Fam168a, Family with sequence similarity 168, member A, Rattus norvegicus [A0A8I5ZR57]

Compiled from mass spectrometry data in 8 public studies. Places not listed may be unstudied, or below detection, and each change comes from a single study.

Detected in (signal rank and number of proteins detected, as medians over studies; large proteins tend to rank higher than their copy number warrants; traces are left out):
* PC12 cells [no. 1900 of 3900 (1 study)]
* hippocampus [no. 2500 of 4600 (2 studies, 2400 to 2600)]
* cerebellum molecular layer [no. 3400 of 5100 (1 study)]
* bone marrow mesenchymal stromal cells [no. 4800 of 7300 (1 study)]
* INS-1E cells [no. 6200 of 10000 (1 study)]

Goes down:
* angiotumoroid (tumor cells plus microvascular fragments) vs microvascular fragment spheroid — angiotumoroids of primary rat breast tumor cells co-cultured with adipose-derived microvascular fragments in low-attachment culture vs spheroids of rat adipose-derived microvascular fragments grown in low-attachment culture — 2× (n=4)

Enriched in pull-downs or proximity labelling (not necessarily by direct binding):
* UV crosslinked vs non-crosslinked, phenylephrine-treated cells — RNA-interactome-capture pull-downs from cultured neonatal rat cardiomyocytes — 2.4× (n=2)